Bos taurus ACADL Long-chain specific acyl-CoA dehydrogenase, mitochondrial

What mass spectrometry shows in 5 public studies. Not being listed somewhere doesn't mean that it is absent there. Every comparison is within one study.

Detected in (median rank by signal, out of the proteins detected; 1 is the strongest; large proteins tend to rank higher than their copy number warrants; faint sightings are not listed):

* kidney [#610 of 5200 (1 study)]
* submandibular gland [#800 of 3100 (1 study)]
* arcuate nucleus [#1400 of 4300 (1 study)]
* granulosa cells [#1500 of 4100 (1 study)]

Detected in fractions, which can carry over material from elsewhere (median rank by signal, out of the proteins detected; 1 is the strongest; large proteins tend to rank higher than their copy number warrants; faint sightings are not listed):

* heart, mitochondria [#370 of 3500 (1 study)]